# Sus scrofa Peroxisomal assembly protein PEX3 (PEX3)

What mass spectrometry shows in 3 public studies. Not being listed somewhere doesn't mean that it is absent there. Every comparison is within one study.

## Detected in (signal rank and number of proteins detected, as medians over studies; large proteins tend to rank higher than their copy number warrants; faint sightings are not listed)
  pancreatic ductal organoids [rank 3000 of 8300 (1 study)]
  liver [rank 3100 of 5600 (1 study)]
  anterior pituitary cells [rank 4100 of 6400 (1 study)]